Drosophila adult head nuclear proteins bound to the chr3L meta-loop anchor L34_A42 versus a control locus

Meta-loops are very long-range chromosomal loops in Drosophila neurons that bring neuronal genes into contact with distant non-coding regulatory DNA. Here a fragment of the meta-loop anchor L34_A42 from chromosome 3L was immobilized on beads and assembled into chromatin using embryo extract. It was then exposed to nuclear proteins from adult fly heads. A fragment bound by the Phaser protein served as the control bait.

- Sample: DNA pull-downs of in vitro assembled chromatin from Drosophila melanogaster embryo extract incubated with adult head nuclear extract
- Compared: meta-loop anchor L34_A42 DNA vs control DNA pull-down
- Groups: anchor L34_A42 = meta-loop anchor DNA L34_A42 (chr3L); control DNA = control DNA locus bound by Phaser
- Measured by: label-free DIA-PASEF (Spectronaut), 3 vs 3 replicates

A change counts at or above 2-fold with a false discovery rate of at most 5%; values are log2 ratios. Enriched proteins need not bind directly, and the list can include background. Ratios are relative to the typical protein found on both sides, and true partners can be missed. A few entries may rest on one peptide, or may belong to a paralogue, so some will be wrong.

Of 4289 proteins tested, 41 were enriched.

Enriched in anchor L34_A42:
CTCF (CTCF): +6.2, 3/3 agree; Regulatory protein zeste (prod): +3.9, 3/3 agree; Dorsal interacting protein 2 (Dlip2): +3.9, 3/3 agree; LD33778p (Odj): +3.7, 3/3 agree; Pre-mod(Mdg4)-G, isoform A (pre-mod(mdg4)-G): +3.3, 3/3 agree; Protein tramtrack, beta isoform (ttk): +3.2, 3/3 agree; Pre-mod(Mdg4)-U, isoform A (pre-mod(mdg4)-U): +3.1, 3/3 agree; Regulatory protein zeste (Dmel\CG15107): +2.9, 3/3 agree; Uncharacterized protein, isoform G (CG5086): +2.5, 3/3 agree; Combgap, isoform M (cg): +2.5, 3/3 agree; Pre-mod(Mdg4)-AB, isoform A (pre-mod(mdg4)-AB): +2.4, 3/3 agree; RE61424p (Dmel\CG1888): +2.4, 3/3 agree; LD17962p (stwl): +2.3, 3/3 agree; Transcription activator GAGA (Trl): +2.2, 3/3 agree; Pipsqueak, isoform N (psq): +2.2, 3/3 agree; Nuclear hormone receptor FTZ-F1 (ftz-f1): +2.0, 3/3 agree.
Chorion factor 2, isoform G (Cf2): +2.0, 3/3 agree; LD37276p (CG5995): +1.9, 3/3 agree; BcDNA.LD23876 (Dmel\CG11970): +1.8, 3/3 agree; LD43150p (Dmel\CG15439): +1.7, 3/3 agree; LD18191p (Dmel\CG8944): +1.7, 3/3 agree; High mobility group protein 2 (Hmg-2): +1.6, 3/3 agree; Insulator binding factor 1, isoform A (Ibf1): +1.6, 3/3 agree; Regulatory protein zeste (apt): +1.5, 3/3 agree; AT10158p (mri): +1.5, 3/3 agree; Protein suppressor of variegation 3-7 (Su(var)3-7): +1.4, 3/3 agree; Uncharacterized protein CG5098 (CG5098): +1.3, 3/3 agree; LSM12 homolog A (Lsm12a): +1.1, 3/3 agree.

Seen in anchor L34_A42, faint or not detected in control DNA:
Pre-mod(Mdg4)-B, isoform A (pre-mod(mdg4)-B): 3/3 replicates; Pre-mod(Mdg4)-J, isoform A (pre-mod(mdg4)-J): 3/3 replicates; Probable ATP-dependent RNA helicase DDX55 homolog (CG9630): 3/3 replicates; AT-rich binding protein (ATbp): 3/3 replicates; SAGA complex subunit Spt20 (Spt20): 3/3 replicates; RE17389p (Dmel\CG7239): 3/3 replicates; RE32990p (Rbf2): 3/3 replicates; FI01104p (Dmel\CG12236): 3/3 replicates; Uncharacterized protein, isoform C (Dmel\CG8312): 3/3 replicates; Probable ATP-dependent RNA helicase CG8611 (CG8611): 3/3 replicates; Pollux, isoform F (plx): 3/3 replicates; Jing interacting gene regulatory 1, isoform A (jigr1): 3/3 replicates; Zinc finger protein weckle (wek): 3/3 replicates.

CTCF shows the strongest enrichment, followed by the zeste-related Prod, Dlip2, Odj and multiple Mod(mdg4) isoforms. DNA-binding factors such as Tramtrack, GAGA factor, Pipsqueak, Combgap and Ibf1 also appear, suggesting a cluster of architectural and insulator proteins at this anchor. The assay reflects binding in vitro, and the chromatin was assembled in embryo extract.